**Psmg4, Proteasome assembly chaperone 4, Mus musculus [P0C7N9]**

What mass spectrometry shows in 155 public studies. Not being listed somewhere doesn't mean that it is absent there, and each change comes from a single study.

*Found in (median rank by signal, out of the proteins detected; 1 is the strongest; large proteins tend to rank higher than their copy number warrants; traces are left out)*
Hepa 1-6 cells [no. 1300 of 6100 (2 studies, 1200 to 1300)]
mini-oocytes [no. 1300 of 6000 (1 study)]
spinal cord stem cell cultures [no. 1500 of 7700 (1 study)]
pancreatic cancer organoids [no. 1500 of 5100 (1 study)]
BV-2 cells [no. 1800 of 6100 (4 studies, 1300 to 2400)]
small cell lung cancer cells [no. 1800 of 5700 (1 study)]
immortalized macrophages [no. 1800 of 4900 (1 study)]
mammary tumor cells [no. 1300 of 2700 (1 study)]
Ba/F3 cells [no. 1800 of 4900 (3 studies, 1700 to 2600)]
bone marrow [no. 2300 of 7600 (2 studies, 2200 to 2400)]
oocytes and preimplantation embryos [no. 1400 of 2600 (1 study)]
spinal cord macrophages [no. 2500 of 8400 (1 study)]
GT1-7 cells [no. 1700 of 3700 (1 study)]
iKras PDAC cells [no. 2000 of 5100 (1 study)]
peritoneal macrophages [no. 2300 of 6800 (1 study)]
full-grown oocytes [no. 1900 of 4200 (1 study)]
CD4+ T cells [no. 2200 of 5900 (4 studies, 1200 to 3400)]
activated splenocytes [no. 2100 of 5000 (1 study)]
hematopoietic progenitor cells [no. 2500 of 6600 (1 study)]
lung adenocarcinoma cells [no. 2400 of 5500 (1 study)]
AML cells [no. 2400 of 5600 (1 study)]
IMG microglial cells [no. 3000 of 8100 (1 study)]
MutuDC cells [no. 2700 of 6400 (1 study)]
neuroblastoma tumor [no. 3000 of 8200 (2 studies, 1800 to 4300)]
T cells [no. 2900 of 7400 (1 study)]
LM3 cells [no. 2600 of 5800 (1 study)]
splenic red pulp macrophages [no. 2800 of 6400 (1 study)]
spleen [no. 3200 of 8200 (6 studies, 2600 to 5300)]
immortalized bone marrow-derived macrophages [no. 2600 of 5100 (3 studies, 1600 to 4400)]
embryo [no. 2800 of 5700 (1 study)]
bone marrow inflammatory monocytes [no. 3100 of 6700 (1 study)]
primary myoblasts [no. 2900 of 6000 (1 study)]
retinal progenitor cells [no. 2600 of 4700 (1 study)]
mIMCD-3 cells [no. 2700 of 5100 (2 studies, 2600 to 2900)]
blood progenitor cells [no. 3500 of 8300 (1 study)]
γδT17 cells [no. 3100 of 6100 (1 study)]
head [no. 3000 of 5800 (1 study)]
embryonic stem cells [no. 3100 of 6200 (12 studies, middle half 2800 to 3700)]
pancreatic epithelial cells [no. 2900 of 5400 (1 study)]
T-cell blasts [no. 2600 of 4100 (1 study)]
NCU10K cells [no. 2400 of 3600 (1 study)]
CD8+ T cells [no. 3400 of 6700 (7 studies, 1500 to 4700)]
neocortex [no. 2900 of 5100 (1 study)]
neural stem cells [no. 3200 of 6200 (2 studies, 2400 to 4100)]
anterior presomitic mesoderm [no. 3600 of 7500 (1 study)]
C2C12 cells [no. 3200 of 6100 (2 studies, 2800 to 3700)]
somites [no. 3600 of 7500 (1 study)]
gastruloids [no. 3000 of 5000 (1 study)]
Th17 cells [no. 3300 of 6000 (1 study)]
cytotoxic T cells [no. 3500 of 6600 (5 studies, 3100 to 4600)]
RAW264.7 cells [no. 3100 of 5100 (2 studies, 2700 to 3400)]
bone marrow pro/pre-B cells [no. 2800 of 4200 (1 study)]
Hoxb8 progenitor cells [no. 3000 of 4800 (1 study)]
heart [no. 3100 of 4900 (1 study)]
activated B cells [no. 3900 of 7800 (2 studies, 3100 to 4700)]
posterior presomitic mesoderm [no. 3800 of 7400 (1 study)]
large intestine [no. 3900 of 7300 (1 study)]
ileum [no. 3600 of 6100 (1 study)]
colon epithelial cells [no. 3200 of 4700 (1 study)]
preCFU-E bone marrow progenitors [no. 3100 of 4400 (1 study)]
preosteoclasts [no. 3500 of 5600 (1 study)]
pericytes [no. 3300 of 5000 (1 study)]
B16-F10 cells [no. 4100 of 7400 (1 study)]
epididymal white adipose tissue [no. 3900 of 6700 (2 studies, 3800 to 4100)]
gonadal adipose tissue [no. 3800 of 6400 (1 study)]
cancer-associated fibroblasts [no. 3600 of 5500 (1 study)]
ovary [no. 4300 of 7900 (1 study)]
small intestine [no. 3500 of 5200 (1 study)]
embryonic cerebral cortex [no. 3800 of 6200 (2 studies, 3100 to 4500)]
pancreatic cancer cells [no. 4200 of 7100 (1 study)]
subcutaneous white adipose tissue [no. 4200 of 7100 (2 studies, 4000 to 4400)]
bone marrow-derived macrophages [no. 3900 of 6200 (3 studies, 3000 to 5200)]
lung [no. 4200 of 7000 (3 studies, 3900 to 5800)]
lymph node T cells [no. 4200 of 7000 (1 study)]
stomach [no. 4200 of 7100 (1 study)]
microglia [no. 4700 of 8500 (2 studies, 4200 to 5100)]
embryonic fibroblasts [no. 4400 of 7300 (8 studies, middle half 3800 to 4600)]
cortical neurons [no. 4300 of 6900 (1 study)]
thymus [no. 4500 of 7800 (3 studies, 2100 to 5400)]
round spermatids [no. 4000 of 6100 (2 studies, 3600 to 4400)]
proximal colon [no. 4000 of 5900 (1 study)]
Th2 cells [no. 4500 of 7200 (2 studies, 4400 to 4500)]
liver [no. 4300 of 6500 (7 studies, 2900 to 5700)]
forearm bone [no. 4200 of 6400 (1 study)]
distal colon [no. 4100 of 6000 (1 study)]
testis [no. 5100 of 8500 (4 studies, 2400 to 7300)]
visceral adipose tissue [no. 5200 of 8700 (1 study)]
colon [no. 5400 of 9400 (2 studies, 5000 to 5800)]
spermatogonia [no. 4800 of 7300 (1 study)]
subcutaneous adipose tissue [no. 5300 of 8700 (1 study)]
lung fibroblasts [no. 4800 of 7100 (1 study)]
spermatocytes [no. 4800 of 7000 (1 study)]
B cells [no. 5000 of 7500 (1 study)]
hippocampal neurons [no. 5000 of 7300 (2 studies, 4500 to 5600)]
brown adipose tissue [no. 5300 of 7900 (1 study)]
intestine [no. 5300 of 8000 (1 study)]
fibroblasts [no. 5400 of 7900 (1 study)]
primary neurons [no. 6200 of 9200 (1 study)]

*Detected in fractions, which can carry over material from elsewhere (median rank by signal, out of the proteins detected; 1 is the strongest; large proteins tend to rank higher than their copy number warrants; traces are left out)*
bone marrow, cytoplasm [no. 1600 of 7300 (1 study)]

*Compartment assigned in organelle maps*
cytosol [E14TG2a cells]

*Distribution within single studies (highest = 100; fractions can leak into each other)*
BV-2 cells 100, cultured microglia 2, microglia 1
bone marrow 100, spleen 74, stomach 60, large intestine 54, down to brain 37
fractions of neural stem cells: cytosol 100, whole 50, nucleus 7

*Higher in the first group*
B cells purified from lymph nodes of adult C57BL/6 mice; anti-IgM (40 h) vs naive: 2.5x (n=3)
B cells purified from lymph nodes of adult C57BL/6 mice; anti-IgM + anti-CD40 (40 h) vs naive: 2.9x (n=3)
B cells purified from lymph nodes of adult C57BL/6 mice; anti-IgM + anti-CD40 + IL-4 (40 h) vs naive: 2.1x (n=3)
CD8+ T cells from wild-type mice; CD3/CD28 stimulation for 48 h vs not stimulated, Foxk1 knockout: 4.1x (n=4)
mouse embryonic fibroblasts and early iPSC colonies during reprogramming with Yamanaka factors; day 3 vs day 0 of reprogramming, wild-type: 3.4x (n=3)
SILAC heavy-labelled mouse MIN6 insulinoma cells; lean-mouse adipocyte EVs (ultracentrifugation) vs vehicle: 2.8x (n=4)
oocyte-like cells (mini-oocytes) induced in culture from mouse embryonic stem cells vs fully grown oocytes collected from ovaries of mice; 4F mini-oocytes (day 21) vs in vivo fully grown oocytes: 2.4x (n=3)
back skin of adult mice; anti-IL-17RA antibody vs vehicle gel, both with imiquimod: 1.6x (n=6)
sorted male germ cells from mouse testis; early pachytene vs zygotene spermatocytes: 1.7x (n=3)

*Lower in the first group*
primary B cells from mouse lymph nodes, activated in culture; rapamycin vs no rapamycin, both with anti-IgM + anti-CD40 + IL-4: 1.7x (n=3)
membrane fraction of bone marrow cells from INR leukemic mice co-cultured with bone marrow endothelial cells; Compound 27 Elovl1 inhibitor (7 days) vs vehicle: 1.5x (n=3)
C2C12 mouse myotubes; sorafenib vs DMSO: 1.7x (n=3)
mouse embryonic fibroblasts and early iPSC colonies during reprogramming with Yamanaka factors; CYLD-deficient vs wild-type, day 3 of reprogramming: 1.7x (n=3)
mouse embryonic fibroblasts and early iPSC colonies during reprogramming with Yamanaka factors; CYLD-deficient vs wild-type, day 4 of reprogramming: 1.6x (n=3)
immortalized mouse embryonic fibroblasts; Clpp knockout vs control, both with non-targeting siRNA: 1.7x (n=3)
immortalized mouse embryonic fibroblasts; Clpp knockout plus Lonp1 knockdown vs control: 1.7x (n=3)
mouse E14Tg2a embryonic stem cells; 2iL to serum/LIF for 7 days vs 2iL: 1.6x (n=3)
kidney of C57BL/6J mice; 4 weeks vs 1 week of age: 1.7x (n=10)
liver of male C57BL/6 mice; NPLC0393 vs no NPLC0393, both with CCl4: 1.5x (n=3)
mouse embryonic fibroblast (MEF) cells; osmotic stress (sucrose 450 mosm/L, 24 h) vs control medium, both Bpgm knockdown: 2x (n=5)

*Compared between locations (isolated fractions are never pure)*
Mus musculus nuclear extract; kidney vs liver, ZT10: 2x lower (n=3)
mouse neural stem cells; nucleus vs whole cell input: 7.2x lower (n=4)
mouse neural stem cells; nucleus vs cytosol: 15x lower (n=4)
Mus musculus; pDC vs cDC2: 2.5x higher (n=4)
Mus musculus T-cell blasts; TIS vs parental cell lysate: 3.5x higher (n=3)
Mus musculus; thymus vs spleen: 1.5x higher (n=3)